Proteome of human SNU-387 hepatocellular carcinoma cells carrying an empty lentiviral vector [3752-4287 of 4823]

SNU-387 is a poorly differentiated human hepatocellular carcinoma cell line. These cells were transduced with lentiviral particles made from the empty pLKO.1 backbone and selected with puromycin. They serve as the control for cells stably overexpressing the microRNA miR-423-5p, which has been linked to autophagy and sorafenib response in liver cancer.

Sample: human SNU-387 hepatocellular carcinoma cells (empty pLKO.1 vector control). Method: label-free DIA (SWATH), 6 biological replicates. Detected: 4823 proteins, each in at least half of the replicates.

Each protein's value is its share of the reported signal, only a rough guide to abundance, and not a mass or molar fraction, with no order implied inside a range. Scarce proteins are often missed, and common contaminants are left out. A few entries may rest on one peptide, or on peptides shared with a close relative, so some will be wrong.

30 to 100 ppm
gene_name,protein_name
AAMDC,Mth938 domain-containing protein
AASDHPPT,L-aminoadipate-semialdehyde dehydrogenase-phosphopantetheinyl transferase
AATF,Protein AATF
ABHD11,sn-1-specific diacylglycerol lipase ABHD11
ABHD16A,Phosphatidylserine lipase ABHD16A
ACAP2,"Arf-GAP with coiled-coil, ANK repeat and PH domain-containing protein 2"
ACOT1,Acyl-coenzyme A thioesterase 1
ACYP1,Acylphosphatase-1
ADGRG1,Adhesion G-protein coupled receptor G1
ADO,2-aminoethanethiol dioxygenase
AHR,Aryl hydrocarbon receptor
AIFM2,Ferroptosis suppressor protein 1
ALKBH5,RNA demethylase ALKBH5
AP1S1,AP-1 complex subunit sigma-1A
AP4E1,AP-4 complex subunit epsilon-1
APOBEC3C,DNA dC->dU-editing enzyme APOBEC-3C
APP,Amyloid-beta precursor protein
ARGLU1,Arginine and glutamate-rich protein 1
ARHGDIB,Rho GDP-dissociation inhibitor 2
ARL6IP6,ADP-ribosylation factor-like protein 6-interacting protein 6
ARMC8,Armadillo repeat-containing protein 8
ARPIN,Arpin
ASF1A,Histone chaperone ASF1A
ATG5,Autophagy protein 5
ATP5F1E/ATP5F1EP2,"ATP synthase F(1) complex subunit epsilon, mitochondrial"
ATP6V1G1,V-type proton ATPase subunit G 1
BID,BH3-interacting domain death agonist
BMP1,Bone morphogenetic protein 1
BMS1,Ribosome biogenesis protein BMS1 homolog
BPGM,Bisphosphoglycerate mutase
BRAT1,Integrator complex assembly factor BRAT1
BRD2,Bromodomain-containing protein 2
C17orf75,Protein Njmu-R1
CADM3,Cell adhesion molecule 3
CASP4,Caspase-4
CBX4,E3 SUMO-protein ligase CBX4
CD58,Lymphocyte function-associated antigen 3
CDH13,Cadherin-13
CDK2,Cyclin-dependent kinase 2
CDK9,Cyclin-dependent kinase 9
CDKAL1,Threonylcarbamoyladenosine tRNA methylthiotransferase
CDS2,Phosphatidate cytidylyltransferase 2
CEBPZ,CCAAT/enhancer-binding protein zeta
CFDP1,Craniofacial development protein 1
CHAF1A,Chromatin assembly factor 1 subunit A
CHMP1A,Charged multivesicular body protein 1a
CHMP1B,Charged multivesicular body protein 1b
CHMP2A,Charged multivesicular body protein 2a
CHURC1,Protein Churchill
CIAO2A,Cytosolic iron-sulfur assembly component 2A
CKAP2,Cytoskeleton-associated protein 2
CLPTM1L,Lipid scramblase CLPTM1L
COL18A1,Collagen alpha-1(XVIII) chain
COMMD10,COMM domain-containing protein 10
CORO1A/CORO1C,Coronin-1A
CTDSP1,Carboxy-terminal domain RNA polymerase II polypeptide A small phosphatase 1
CUL7,Cullin-7
CUTA,Protein CutA
CXorf38,Uncharacterized protein CXorf38
CYFIP2,Cytoplasmic FMR1-interacting protein 2
DCBLD2,"Discoidin, CUB and LCCL domain-containing protein 2"
DCTN3,Dynactin subunit 3
DDX56,Probable ATP-dependent RNA helicase DDX56
DECR2,"Peroxisomal 2,4-dienoyl-CoA reductase [(3E)-enoyl-CoA-producing]"
DERA,Deoxyribose-phosphate aldolase
DICER1,Endoribonuclease Dicer
DMAP1,DNA methyltransferase 1-associated protein 1
DNAJC5,DnaJ homolog subfamily C member 5
DNM1,Dynamin-1
DPM3,Dolichol-phosphate mannosyltransferase subunit 3
DUS3L,tRNA-dihydrouridine(47) synthase [NAD(P)(+)]-like
EMC10,ER membrane protein complex subunit 10
EML2,Echinoderm microtubule-associated protein-like 2
ENPP6,Glycerophosphocholine cholinephosphodiesterase ENPP6
EPN2,Epsin-2
ERH,Enhancer of rudimentary homolog
EXOSC1,Exosome complex component CSL4
EXOSC3,Exosome complex component RRP40
FAHD2A,"Oxaloacetate tautomerase FAHD2A, mitochondrial"
FAM114A2,Protein FAM114A2
FAM120B,Constitutive coactivator of peroxisome proliferator-activated receptor gamma
FAM162A,Protein FAM162A
FAM98A,Protein FAM98A
FCHO2,F-BAR domain only protein 2
FNDC3A,Fibronectin type-III domain-containing protein 3A
FOCAD,Focadhesin
FRG1,Protein FRG1
GATAD2B,Transcriptional repressor p66-beta
GLA,Alpha-galactosidase A
GLIPR1,Glioma pathogenesis-related protein 1
GNAO1,Guanine nucleotide-binding protein G(o) subunit alpha
GPALPP1,GPALPP motifs-containing protein 1
GRN,Progranulin
GTF3C4,General transcription factor 3C polypeptide 4
GTPBP2,GTP-binding protein 2
GUSB,Beta-glucuronidase
H2AC21,Histone H2A type 2-B
HDGFL2,Hepatoma-derived growth factor-related protein 2
HEXIM1,Protein HEXIM1
HIBCH,"3-hydroxyisobutyryl-CoA hydrolase, mitochondrial"
HMGCL,"Hydroxymethylglutaryl-CoA lyase, mitochondrial"
HMGN1,Non-histone chromosomal protein HMG-14
HPS6,BLOC-2 complex member HPS6
HSPA2,Heat shock-related 70 kDa protein 2
HUS1,Checkpoint protein HUS1
IBA57,"Iron-sulfur cluster assembly factor IBA57, mitochondrial"
IFT27,Intraflagellar transport protein 27 homolog
INTS1,Integrator complex subunit 1
ISCU,Iron-sulfur cluster assembly enzyme ISCU
ITM2C,Integral membrane protein 2C
ITSN1,Intersectin-1
ITSN2,Intersectin-2
JAK1,Tyrosine-protein kinase JAK1
KIAA2013,Uncharacterized protein KIAA2013
KIF15,Kinesin-like protein KIF15
KIF20A,Kinesin-like protein KIF20A
KIF21A,Kinesin-like protein KIF21A
KIF3B,Kinesin-like protein KIF3B
KIFAP3,Kinesin-associated protein 3
LCLAT1,Lysocardiolipin acyltransferase 1
LEO1,RNA polymerase-associated protein LEO1
LHPP,Phospholysine phosphohistidine inorganic pyrophosphate phosphatase
LOX,Protein-lysine 6-oxidase
LPCAT2,Lysophosphatidylcholine acyltransferase 2
MAN1A1,"Mannosyl-oligosaccharide 1,2-alpha-mannosidase IA"
MAN1A2,"Mannosyl-oligosaccharide 1,2-alpha-mannosidase IB"
MAP1LC3B2/MAP1LC3B,Microtubule-associated protein 1 light chain 3 beta 2
MARK2,Serine/threonine-protein kinase MARK2
MBNL1,Muscleblind-like protein 1
MEAK7,MTOR-associated protein MEAK7
MED20,Mediator of RNA polymerase II transcription subunit 20
MGME1,Mitochondrial genome maintenance exonuclease 1
MLH1,DNA mismatch repair protein Mlh1
MMP2,72 kDa type IV collagenase
MOSPD2,Motile sperm domain-containing protein 2
MRGBP,MRG/MORF4L-binding protein
MRPL19,Large ribosomal subunit protein bL19m
MRPL37,Large ribosomal subunit protein mL37
MRPL40,Large ribosomal subunit protein mL40
MRPL44,Large ribosomal subunit protein mL44
MRPL53,Large ribosomal subunit protein mL53
MRPS16,Small ribosomal subunit protein bS16m
MRPS21,Small ribosomal subunit protein bS21m
MRPS6,Small ribosomal subunit protein bS6m
MRPS9,Small ribosomal subunit protein uS9m
MTX1,Metaxin-1
MYD88,Myeloid differentiation primary response protein MyD88
MYO1E,Unconventional myosin-Ie
MZT2B,Mitotic-spindle organizing protein 2B
NDE1,Nuclear distribution protein nudE homolog 1
NDUFA2,NADH dehydrogenase [ubiquinone] 1 alpha subcomplex subunit 2
NDUFB3,NADH dehydrogenase [ubiquinone] 1 beta subcomplex subunit 3
NDUFS4,"NADH dehydrogenase [ubiquinone] iron-sulfur protein 4, mitochondrial"
NECTIN2,Nectin-2
NF2,Merlin
NIPSNAP2,Protein NipSnap homolog 2
NT5C3B,7-methylguanosine phosphate-specific 5'-nucleotidase
NT5DC3,5'-nucleotidase domain-containing protein 3
NUB1,NEDD8 ultimate buster 1
NUDT16L1,Tudor-interacting repair regulator protein
NUDT2,Bis(5'-nucleosyl)-tetraphosphatase [asymmetrical]
NUP58,Nucleoporin p58/p45
P3H4,Endoplasmic reticulum protein SC65
PAK1IP1,p21-activated protein kinase-interacting protein 1
PARVB,Beta-parvin
PES1,Pescadillo homolog
PEX14,Peroxisomal membrane protein PEX14
PIP4K2B,Phosphatidylinositol 5-phosphate 4-kinase type-2 beta
PLBD1,Phospholipase B-like 1
PLEKHA2,Pleckstrin homology domain-containing family A member 2
PMM1,Phosphomannomutase 1
PPP1R12C,Protein phosphatase 1 regulatory subunit 12C
PPP1R14B,Protein phosphatase 1 regulatory subunit 14B
PPP1R21,Protein phosphatase 1 regulatory subunit 21
PRKCI,Protein kinase C iota type
PRMT3,Protein arginine N-methyltransferase 3
PRORP,Mitochondrial ribonuclease P catalytic subunit
PRXL2C,Peroxiredoxin-like 2C
PTDSS1,Phosphatidylserine synthase 1
PTPRF,Receptor-type tyrosine-protein phosphatase F
RACGAP1,Rac GTPase-activating protein 1
RBM15,RNA-binding protein 15
RBX1,E3 ubiquitin-protein ligase RBX1
RCE1,CAAX prenyl protease 2
RDH11,Retinol dehydrogenase 11
RFC3,Replication factor C subunit 3
RFLNA,Refilin-A
RLIG1,RNA ligase 1
RNF123,E3 ubiquitin-protein ligase RNF123
RPL38,Large ribosomal subunit protein eL38
RPP30,Ribonuclease P protein subunit p30
RPP38,Ribonuclease P protein subunit p38
RPRD1A,Regulation of nuclear pre-mRNA domain-containing protein 1A
RRAGB/RRAGA,Ras-related GTP-binding protein B
RWDD4,RWD domain-containing protein 4
SAP30BP,SAP30-binding protein
SCAF4,SR-related and CTD-associated factor 4
SDSL,Serine dehydratase-like
SENP3,Sentrin-specific protease 3
SLC12A9,Solute carrier family 12 member 9
SLC25A19,Mitochondrial thiamine pyrophosphate carrier
SLC2A3,"Solute carrier family 2, facilitated glucose transporter member 3"
SLC30A7,Zinc transporter 7
SLC35A4,SLC35A4 upstream open reading frame protein
SLC7A11,Cystine/glutamate transporter
SMG9,Nonsense-mediated mRNA decay factor SMG9
SMTN,Smoothelin
SNCA,Alpha-synuclein
SPAST,Spastin
SPIN1,Spindlin-1
STAMBP,STAM-binding protein
STX8,Syntaxin-8
SYNPO,Synaptopodin
TDRKH,Tudor and KH domain-containing protein
THOC7,THO complex subunit 7
TMEM168,Transmembrane protein 168
TMEM63B,Mechanosensitive cation channel TMEM63B
TRAPPC8,Trafficking protein particle complex subunit 8
TRMT10C,tRNA methyltransferase 10 homolog C
TRMT61B,"tRNA (adenine(58)-N(1))-methyltransferase, mitochondrial"
TTC1,Tetratricopeptide repeat protein 1
TUBB2B,Tubulin beta-2B chain
TXNDC9,Thioredoxin domain-containing protein 9
UBE2E3,Ubiquitin-conjugating enzyme E2 E3
UBE2G1,Ubiquitin-conjugating enzyme E2 G1
UBE2S,Ubiquitin-conjugating enzyme E2 S
UBP1,Upstream-binding protein 1
UBXN7,UBX domain-containing protein 7
UFSP2,Ufm1-specific protease 2
UPF2,Regulator of nonsense transcripts 2
USE1,Vesicle transport protein USE1
USP48,Ubiquitin carboxyl-terminal hydrolase 48
USP8,Ubiquitin carboxyl-terminal hydrolase 8
VPS37A,Vacuolar protein sorting-associated protein 37A
VPS39,Vam6/Vps39-like protein
VPS4A,Vacuolar protein sorting-associated protein 4A
VTA1,Vacuolar protein sorting-associated protein VTA1 homolog
WASH3P/WASH2P,Putative WAS protein family homolog 3
WASL,Actin nucleation-promoting factor WASL
WDR47,WD repeat-containing protein 47
WTAP,Pre-mRNA-splicing regulator WTAP
ZC3HC1,Zinc finger C3HC-type protein 1
ZCCHC8,Zinc finger CCHC domain-containing protein 8
ZGPAT,Zinc finger CCCH-type with G patch domain-containing protein
ZNF148,Zinc finger protein 148

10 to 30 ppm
gene,protein
ACOT8,Acyl-coenzyme A thioesterase 8
ACTA1,"Actin, alpha skeletal muscle"
ACTG1,"Actin, cytoplasmic 2"
AFAP1,Actin filament-associated protein 1
AFAP1L2,Actin filament-associated protein 1-like 2
AGAP3,"Arf-GAP with GTPase, ANK repeat and PH domain-containing protein 3"
AGPAT5,1-acyl-sn-glycerol-3-phosphate acyltransferase epsilon
AKAP8,A-kinase anchor protein 8
AKT2,RAC-beta serine/threonine-protein kinase
ALG1,Chitobiosyldiphosphodolichol beta-mannosyltransferase
ALG11,"GDP-Man:Man(3)GlcNAc(2)-PP-Dol alpha-1,2-mannosyltransferase"
ANAPC10,Anaphase-promoting complex subunit 10
ANKHD1,Ankyrin repeat and KH domain-containing protein 1
ASCC2,Activating signal cointegrator 1 complex subunit 2
ATP6AP1,V-type proton ATPase subunit S1
ATP6V0A1,V-type proton ATPase 116 kDa subunit a 1
ATPAF1,ATP synthase mitochondrial F1 complex assembly factor 1
BCL2L13,Bcl-2-like protein 13
BRD8,Bromodomain-containing protein 8
BST1,ADP-ribosyl cyclase/cyclic ADP-ribose hydrolase 2
BTN3A3,Butyrophilin subfamily 3 member A3
C1GALT1,Glycoprotein-N-acetylgalactosamine 3-beta-galactosyltransferase 1
C2orf49,Ashwin
C5orf24,UPF0461 protein C5orf24
C8orf33,UPF0488 protein C8orf33
C9orf78,Splicing factor C9orf78
CA12,Carbonic anhydrase 12
CA9,Carbonic anhydrase 9
CARD19,Caspase recruitment domain-containing protein 19
CCDC180,Coiled-coil domain-containing protein 180
CCDC71,Coiled-coil domain-containing protein 71
CCM2L,Cerebral cavernous malformations 2 protein-like
CD274,Programmed cell death 1 ligand 1
CD55,Complement decay-accelerating factor
CD59,CD59 glycoprotein
CDC34/UBE2R2,Ubiquitin-conjugating enzyme E2 R1
CDK16,Cyclin-dependent kinase 16
CDK8/CDK19,Cyclin-dependent kinase 8
CFAP99,Cilia- and flagella-associated protein 99
CHD1L,Chromodomain-helicase-DNA-binding protein 1-like
CHLSN,Protein cholesin
CHMP3,Charged multivesicular body protein 3
CMC1,COX assembly mitochondrial protein homolog
CNOT6L/CNOT6,CCR4-NOT transcription complex subunit 6-like
COBLL1,Cordon-bleu protein-like 1
COIL,Coilin
COL7A1,Collagen alpha-1(VII) chain
COL8A1,Collagen alpha-1(VIII) chain
COX5A,"Cytochrome c oxidase subunit 5A, mitochondrial"
CPSF1,Cleavage and polyadenylation specificity factor subunit 1
CPSF4,Cleavage and polyadenylation specificity factor subunit 4
CRELD2,Protein disulfide isomerase CRELD2
CRLF3,Cytokine receptor-like factor 3
CSPG4,Chondroitin sulfate proteoglycan 4
CST3,Cystatin-C
CTNNAL1,Alpha-catulin
CUEDC2,CUE domain-containing protein 2
CUL5,Cullin-5
DCAKD,Dephospho-CoA kinase domain-containing protein
DDHD2,Triacylglycerol hydrolase DDHD2
DENND10,DENN domain-containing protein 10
DENND4C,DENN domain-containing protein 4C
DHRS1,Dehydrogenase/reductase SDR family member 1
DHX16,Pre-mRNA-splicing factor ATP-dependent RNA helicase DHX16
DIAPH3,Protein diaphanous homolog 3
DIPK1A,Divergent protein kinase domain 1A
DNAJC17,DnaJ homolog subfamily C member 17
DNASE1L1,Deoxyribonuclease-1-like 1
DNTTIP1,Deoxynucleotidyltransferase terminal-interacting protein 1
DTNA,Dystrobrevin alpha
DTNBP1,Dysbindin
DVL1/DVL1P1,Segment polarity protein dishevelled homolog DVL-1
DVL3,Segment polarity protein dishevelled homolog DVL-3
DYNLT3,Dynein light chain Tctex-type 3
EHBP1,EH domain-binding protein 1
EMC8,ER membrane protein complex subunit 8
ENPP1,Ectonucleotide pyrophosphatase/phosphodiesterase family member 1
EPHA5,Ephrin type-A receptor 5
ERAL1,"GTPase Era, mitochondrial"
ERG28,Ergosterol biosynthetic protein 28 homolog
ESF1,ESF1 homolog
ETHE1,"Persulfide dioxygenase ETHE1, mitochondrial"
EXD2,Exonuclease 3'-5' domain-containing protein 2
FADS1,Acyl-CoA (8-3)-desaturase
FAM177A1,Protein FAM177A1
FANCI,Fanconi anemia group I protein
FBLIM1,Filamin-binding LIM protein 1
FGF2,Fibroblast growth factor 2
FOSL2,Fos-related antigen 2
GCC1,GRIP and coiled-coil domain-containing protein 1
GEMIN6,Gem-associated protein 6
GGT7,Glutathione hydrolase 7
GINS1,DNA replication complex GINS protein PSF1
GNPNAT1,Glucosamine 6-phosphate N-acetyltransferase
GPR107,Protein GPR107
GSTM4,Glutathione S-transferase Mu 4
GTF2E2,Transcription initiation factor IIE subunit beta
HACL1,2-hydroxyacyl-CoA lyase 1
HDAC3,Histone deacetylase 3
HEATR5A,HEAT repeat-containing protein 5A
HIKESHI,Protein Hikeshi
HINT3,Adenosine 5'-monophosphoramidase HINT3
HOMER3,Homer protein homolog 3
HPF1,Histone PARylation factor 1
HPS3,BLOC-2 complex member HPS3
ICAM1,Intercellular adhesion molecule 1
IDH3G,"Isocitrate dehydrogenase [NAD] subunit gamma, mitochondrial"
IFIT3,Interferon-induced protein with tetratricopeptide repeats 3
IFRD1,Interferon-related developmental regulator 1
INPP1,Inositol polyphosphate 1-phosphatase
IRF3,Interferon regulatory factor 3
IRS1,Insulin receptor substrate 1
ITGB4,Integrin beta-4
JTB,Protein JTB
JUN,Transcription factor Jun
KCT2,Keratinocyte-associated transmembrane protein 2
LAMTOR2,Ragulator complex protein LAMTOR2
LPCAT4,Lysophospholipid acyltransferase LPCAT4
LPIN2,Phosphatidate phosphatase LPIN2
LSM3,U6 snRNA-associated Sm-like protein LSm3
LYPLA2,Acyl-protein thioesterase 2
MAP2K3,Dual specificity mitogen-activated protein kinase kinase 3
MAP3K20,Mitogen-activated protein kinase kinase kinase 20
MATN2,Matrilin-2
MB21D2,Nucleotidyltransferase MB21D2
MED23,Mediator of RNA polymerase II transcription subunit 23
MEMO1,Protein MEMO1
MEPCE,7SK snRNA methylphosphate capping enzyme
METTL1,tRNA (guanine-N(7)-)-methyltransferase
MFSD10,Major facilitator superfamily domain-containing protein 10
MINPP1,Multiple inositol polyphosphate phosphatase 1
MIOS,GATOR2 complex protein MIOS
MOB2,MOB kinase activator 2
MORF4L1,Mortality factor 4-like protein 1
MORF4L2,Mortality factor 4-like protein 2
MPDU1,Mannose-P-dolichol utilization defect 1 protein
MPI,Mannose-6-phosphate isomerase
MRPL22,Large ribosomal subunit protein uL22m
MRPL38,Large ribosomal subunit protein mL38
MRPL4,Large ribosomal subunit protein uL4m
MRPL49,Large ribosomal subunit protein mL49
MRPS15,Small ribosomal subunit protein uS15m
MRPS17,Small ribosomal subunit protein uS17m
MRPS23,Small ribosomal subunit protein mS23
MRPS35,Small ribosomal subunit protein mS35
MTA1,Metastasis-associated protein MTA1
MTMR2,"Phosphatidylinositol-3,5-bisphosphate 3-phosphatase MTMR2"
MTR,Methionine synthase
MVK,Mevalonate kinase
MYH11,Myosin-11
NAA30,N-alpha-acetyltransferase 30
NAXD,ATP-dependent (S)-NAD(P)H-hydrate dehydratase
NDUFA11,NADH dehydrogenase [ubiquinone] 1 alpha subcomplex subunit 11
NDUFA4,Cytochrome c oxidase subunit NDUFA4
NDUFAF4,NADH dehydrogenase [ubiquinone] 1 alpha subcomplex assembly factor 4
NDUFB6,NADH dehydrogenase [ubiquinone] 1 beta subcomplex subunit 6
NDUFS6,"NADH dehydrogenase [ubiquinone] iron-sulfur protein 6, mitochondrial"
NEK7,Serine/threonine-protein kinase Nek7
NEMP1,Nuclear envelope integral membrane protein 1
NFIX,Nuclear factor 1 X-type
NFU1,"NFU1 iron-sulfur cluster scaffold homolog, mitochondrial"
NFYB,Nuclear transcription factor Y subunit beta
NOL11,Nucleolar protein 11
NOL7,U3 small nucleolar RNA-associated protein NOL7
NSL1,Kinetochore-associated protein NSL1 homolog
NSMCE4A,Non-structural maintenance of chromosomes element 4 homolog A
NUCB2,Nucleobindin-2
OARD1,ADP-ribose glycohydrolase OARD1
OGFOD1,Prolyl 3-hydroxylase OGFOD1
ORC4,Origin recognition complex subunit 4
ORMDL2/ORMDL3/ORMDL1,ORM1-like protein 2
PCBD2,Pterin-4-alpha-carbinolamine dehydratase 2
PDCD4,Programmed cell death protein 4
PDE6D,"Retinal rod rhodopsin-sensitive cGMP 3',5'-cyclic phosphodiesterase subunit delta"
PDLIM3,PDZ and LIM domain protein 3
PEA15,Astrocytic phosphoprotein PEA-15
PFDN5,Prefoldin subunit 5
PGK2,Phosphoglycerate kinase 2
PHAX,Phosphorylated adapter RNA export protein
PIP4K2C,Phosphatidylinositol 5-phosphate 4-kinase type-2 gamma
PIP5K1A,Phosphatidylinositol 4-phosphate 5-kinase type-1 alpha
PLPP3,Phospholipid phosphatase 3
PMF1,Polyamine-modulated factor 1
POF1B,Protein POF1B
POLA1,DNA polymerase alpha catalytic subunit
POTEJ,POTE ankyrin domain family member J
POU2F2/POU2F1/POU2F3,"POU domain, class 2, transcription factor 2"
PPP2R1B,Serine/threonine-protein phosphatase 2A 65 kDa regulatory subunit A beta isoform
PREB,Guanine nucleotide-exchange factor SEC12
PRRC2B,Protein PRRC2B
PRTFDC1,Phosphoribosyltransferase domain-containing protein 1
PRUNE1,Exopolyphosphatase PRUNE1
PSMD10,26S proteasome non-ATPase regulatory subunit 10
PTEN,"Phosphatidylinositol 3,4,5-trisphosphate 3-phosphatase and dual-specificity protein phosphatase PTEN"
PTPRJ,Receptor-type tyrosine-protein phosphatase eta
PUM3,Pumilio homolog 3
PXMP4,Peroxisomal membrane protein 4
PYCARD,Apoptosis-associated speck-like protein containing a CARD
PYCR3,Pyrroline-5-carboxylate reductase 3
RABAC1,Prenylated Rab acceptor protein 1
RABEPK,Rab9 effector protein with kelch motifs
RAD1,Cell cycle checkpoint protein RAD1
RAD9A,Cell cycle checkpoint control protein RAD9A
RB1,Retinoblastoma-associated protein
RBM19,Probable RNA-binding protein 19
RBM33,RNA-binding protein 33
RBM5,RNA-binding protein 5
REEP4,Receptor expression-enhancing protein 4
RETREG3,Reticulophagy regulator 3
REXO4,RNA exonuclease 4
RFT1,Man(5)GlcNAc(2)-PP-dolichol translocation protein RFT1
RFTN1,Raftlin
RHBDD2,Rhomboid domain-containing protein 2
RMND1,Required for meiotic nuclear division protein 1 homolog
RNF25,E3 ubiquitin-protein ligase RNF25
RPIA,Ribose-5-phosphate isomerase
RPS19BP1,Active regulator of SIRT1
RPS29,Small ribosomal subunit protein uS14
RPTOR,Regulatory-associated protein of mTOR
RUSF1,RUS family member 1
SAP130,Histone deacetylase complex subunit SAP130
SCAMP2,Secretory carrier-associated membrane protein 2
SEC14L2,SEC14-like protein 2
SELENOO,"Protein adenylyltransferase SelO, mitochondrial"
SETDB2,Histone-lysine N-methyltransferase SETDB2
SHFL,Shiftless antiviral inhibitor of ribosomal frameshifting protein
SLC25A30,Kidney mitochondrial carrier protein 1
SLC27A2,Long-chain fatty acid transport protein 2
SLC39A11,Zinc transporter ZIP11
SLC44A1,Choline transporter-like protein 1
SLC44A2,Choline transporter-like protein 2
SLC6A6,Sodium- and chloride-dependent taurine transporter
SMAP,Small acidic protein
SNUPN,Snurportin-1
SNX7,Sorting nexin-7
SPAG5,Sperm-associated antigen 5
SPG21,Maspardin
SPRYD7,SPRY domain-containing protein 7
SQLE,Squalene monooxygenase
SRR,Serine racemase
STAT6,Signal transducer and activator of transcription 6
STAU2,Double-stranded RNA-binding protein Staufen homolog 2
STK38,Serine/threonine-protein kinase 38
STRN4,Striatin-4
TAF6,Transcription initiation factor TFIID subunit 6
TBC1D13,TBC1 domain family member 13
TEAD1,Transcriptional enhancer factor TEF-1
TELO2,Telomere length regulation protein TEL2 homolog
TGOLN2,Trans-Golgi network integral membrane protein 2
THG1L,Probable tRNA(His) guanylyltransferase
THYN1,Thymocyte nuclear protein 1
TIMM22,Mitochondrial import inner membrane translocase subunit Tim22
TIMMDC1,"Complex I assembly factor TIMMDC1, mitochondrial"
TMA7,Translation machinery-associated protein 7
TMCO3,Transmembrane and coiled-coil domain-containing protein 3
TMEM126A,Transmembrane protein 126A
TMEM167A,Protein kish-A
TMEM65,Transmembrane protein 65
TMSB10,Thymosin beta-10
TP53I11,Tumor protein p53-inducible protein 11
TRAFD1,TRAF-type zinc finger domain-containing protein 1
TRAPPC2L,Trafficking protein particle complex subunit 2-like protein
TRIM27,Zinc finger protein RFP
TRIM32,E3 ubiquitin-protein ligase TRIM32
TSR2,Pre-rRNA-processing protein TSR2 homolog
TTC39C,Tetratricopeptide repeat protein 39C
TTI1,TELO2-interacting protein 1 homolog
TXNRD2,"Thioredoxin reductase 2, mitochondrial"
UAP1L1,UDP-N-acetylhexosamine pyrophosphorylase-like protein 1
UBAP1,Ubiquitin-associated protein 1
UBE2G2,Ubiquitin-conjugating enzyme E2 G2
UFC1,Ubiquitin-fold modifier-conjugating enzyme 1
UQCR11,Cytochrome b-c1 complex subunit 10
UXS1,UDP-glucuronic acid decarboxylase 1
VKORC1L1,Vitamin K epoxide reductase complex subunit 1-like protein 1
VMP1,Vacuole membrane protein 1
VTI1B,Vesicle transport through interaction with t-SNAREs homolog 1B
WAPL,Wings apart-like protein homolog
WARS2,"Tryptophan--tRNA ligase, mitochondrial"
WDR45,WD repeat domain phosphoinositide-interacting protein 4
WDR74,WD repeat-containing protein 74
YIPF3,Protein YIPF3
YIPF5,Protein YIPF5
YRDC,Threonylcarbamoyl-AMP synthase
YTHDC1,YTH domain-containing protein 1
ZC3H7A,Zinc finger CCCH domain-containing protein 7A
ZCCHC17,Zinc finger CCHC domain-containing protein 17
ZFPL1,Zinc finger protein-like 1
ZNF185,Zinc finger protein 185
ZNF266,Zinc finger protein 266
ZRANB2,Zinc finger Ran-binding domain-containing protein 2